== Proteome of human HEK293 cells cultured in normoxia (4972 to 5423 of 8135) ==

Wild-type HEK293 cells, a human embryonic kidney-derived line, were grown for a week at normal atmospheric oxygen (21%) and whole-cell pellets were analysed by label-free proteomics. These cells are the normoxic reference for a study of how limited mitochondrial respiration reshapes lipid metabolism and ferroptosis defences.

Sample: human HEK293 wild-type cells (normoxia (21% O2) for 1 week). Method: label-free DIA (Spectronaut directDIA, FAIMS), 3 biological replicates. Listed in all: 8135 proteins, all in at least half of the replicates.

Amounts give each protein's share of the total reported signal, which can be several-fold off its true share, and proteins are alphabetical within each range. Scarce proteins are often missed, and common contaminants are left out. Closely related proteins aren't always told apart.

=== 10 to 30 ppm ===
  ABCA3
  ACSS1
  ADARB1
  AGPAT2
  ALAD
  ANAPC16
  ARHGAP12
  ARHGAP21
  ARHGEF11
  ARHGEF40
  ATP7B
  BCL2
  BLOC1S3
  C1GALT1C1
  C2orf72
  C5orf22
  CAMSAP3
  CCDC71L
  CCDC85C
  CCNT1
  CDH1
  CIR1
  CLK3
  CMTM3
  COPRS
  COQ3
  COX16
  CRYZL1
  D2HGDH
  DCP1A
  DHX34
  EAF1
  EFR3B
  EIF4E2
  EMC10
  ESCO2
  EXTL2
  FAM174A
  FAM8A1
  FAM98C
  FRYL
  GATA6
  GLCE
  GPAM
  GPC1
  GPM6A
  GPRASP2
  GTPBP8
  HECA
  HECTD4
  HPS6
  INIP
  ITCH
  ITGA4
  JCAD
  KANK2
  KDM1B
  KIAA1191
  L1RE1
  LZTFL1
  MAN2B2
  MBP
  MEGF8
  MELTF
  MFSD1
  MGAT1
  MICAL3
  MLH1
  MLYCD
  MMS22L
  MRGBP
  MSL1
  MSRB2
  MTFR1
  MTFR1L
  MTNAP1
  MYCBP2
  NAA30
  NAA40
  NCK1
  NDE1
  NHERF2
  NUDT12
  ORC1
  PANX1
  PAX6
  PBX2
  PI4K2B
  PIGA
  PNPLA8
  POLB
  POLR3F
  POT1
  PPM1H
  PRKAA2
  PTPN12
  PYCR3
  RAD51C
  RAMACL
  RASAL2
  RBPMS
  REEP4
  RNF13
  RNF181
  ROBO1
  RRM2B
  SEMA4C
  SGO2
  SLC25A14
  SLC26A2
  SMAD5
  SMARCAD1
  SMG5
  SMG6
  SMG8
  SPATS2L
  SPIRE1
  SPRYD7
  SRA1
  STAM2
  STARD7
  SYK
  SYNM
  TAF1
  TAF5L
  TBPL1
  TEX2
  TMEM129
  TRAFD1
  TRAPPC13
  TSEN34
  TTF1
  TTI2
  UBR1
  UBR7
  UCKL1
  ULK3
  USF1
  UST
  WDR7
  WRAP53
  XRCC3
  ZFX
  ZNF593

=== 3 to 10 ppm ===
  ABCD1
  ADCY3
  AFG2B
  AGPAT5
  AHNAK2
  AKAP13
  ANKRD27
  ANKRD52
  ANKS1A
  ANTXR1
  AP3S2
  APTX
  ARK2N
  ARL5B
  ATE1
  ATF3
  ATG12
  ATG2B
  ATG7
  ATP11B
  ATP2C1
  ATP6V1F
  BAZ2B
  BCR
  BEND3
  C18orf21
  C1orf226
  C6orf120
  CAPN7
  CARNMT1
  CASC3
  CBR4
  CBX6
  CDC45
  CENPH
  CENPI
  CERCAM
  CHMP5
  CHMP7
  CHPF2
  CIC
  CISD3
  CMTM6
  CNNM4
  CNPY4
  COA1
  COBL
  COCH
  COMMD3
  COMMD7
  COQ4
  CORO1A
  CPNE2
  CTBS
  CTTNBP2NL
  CUL9
  CWC25
  CYB5D2
  CYBA
  CYP2S1
  DAXX
  DDX59
  DENND4C
  DERA
  DMTN
  DNAJC5
  DPCD
  DPH5
  DPY19L1
  DTX3L
  DUSP14
  DVL3
  DYNC2I1
  ECT2
  EDRF1
  EEF1AKMT1
  EEPD1
  EIF2AK3
  ELOVL7
  ELP6
  EML2
  ENO3
  EPN3
  EPS8
  ERI1
  ESRRA
  F8A1
  FAM133B/FAM133A
  FAM168A
  FAM32A
  FAM83B
  FGD4
  FGFR3
  FMNL3
  FREM2
  FZD6
  GCC1
  GFER
  GGA2
  GINS1
  GLRX
  GMPR
  GNAZ
  GPC6
  GPR137B
  GPSM1
  GTF2E2
  GTPBP2
  GUCY1B1
  HIC2
  HK2
  HOOK3
  HSF1
  IFI30
  IFNGR1
  IFT74
  IKBKG
  IRF6
  ITPK1
  KAT5
  KCNK1
  KIAA1586
  KIAA1671
  KIF20B
  KIFAP3
  KLC3
  LAMA5
  LDLR
  LGALSL
  LMCD1
  LRCH1
  LRRC8D
  LRSAM1
  MAN2A2
  MAP3K3
  MARK1
  MB21D2
  MBTD1
  MCM10
  MED13
  MED18
  MED9
  METTL5
  METTL9
  MFSD4B
  MIGA1
  MINDY3
  MIS12
  MKRN2
  MLST8
  MNAT1
  MOB2
  MRS2
  MSI1
  MT-CO1
  MTERF2
  MTERF4
  MTMR14
  MTMR2
  MTRF1L
  MYO1E
  NAAA
  NABP1
  NCK2
  NCOA6
  NDUFAF5
  NEBL
  NECAP1
  NEPRO
  NFATC2IP
  NGLY1
  NHEJ1
  NHS
  NR2C2
  NSL1
  NUDT9
  NUMBL
  NUP42
  NXPH4
  OCC1
  OSBPL1A
  OXR1
  P2RX4
  PACS1
  PAGR1
  PAN2
  PANK1
  PARP14
  PATJ
  PATZ1
  PBX1
  PCGF1
  PCSK1N
  PEX13
  PGAP6
  PHC3
  PIAS2
  PICK1
  PIGG
  PIGQ
  PISD
  PKP3
  PLCB1
  PLCG2
  PPM1L
  PPP1R21
  PPP2R2D
  PPP2R5A
  PPP6R2
  PRKACB
  PRPSAP1
  PRR3
  PSTPIP2
  PTER
  PTGR1
  PTGR2
  PTK2
  PTPN14
  Q6ZSR9 Uncharacterized protein FLJ45252
  RAB19
  RALGAPA1
  RAPGEF6
  RASSF8
  RB1CC1
  RBFA
  RBM38
  RHBDD3
  RICTOR
  RIOK3
  RMC1
  RNF169
  ROR2
  RPAP1
  RSBN1L
  RTKN
  SCAP
  SDHAF3
  SDR39U1
  SFT2D3
  SIN3B
  SINHCAF
  SKA3
  SKP2
  SLC25A25
  SLC30A5
  SLC37A3
  SLC46A3
  SLC6A8
  SLC9A6
  SMCR8
  SMG9
  SMIM12
  SMOC1
  SMYD5
  SNRNP48
  SNX15
  SNX19
  SNX24
  SPAG1
  SREK1
  SSNA1
  SUFU
  SUMF1
  SZRD1
  TADA1
  TAF2
  TAF6L
  TANC2
  TAOK2
  TARBP2
  TATDN1
  THG1L
  TMEM185A
  TMOD2
  TOM1L1
  TPRKB
  TRAPPC8
  TRIM11
  TRIM65
  TRUB2
  TTC28
  TTC39A
  TYW1
  UBAP2
  UBN2
  UBR2
  UBTD2
  UGCG
  UNC119
  USP3
  USP34
  USP4
  VASP
  VCAN
  VPS8
  WDR81
  WDR91
  WRAP73
  XIAP
  XYLT2
  ZC3H8
  ZCCHC17
  ZCRB1
  ZMIZ1
  ZNF146
  ZNF48
  ZNF668
  ZYG11B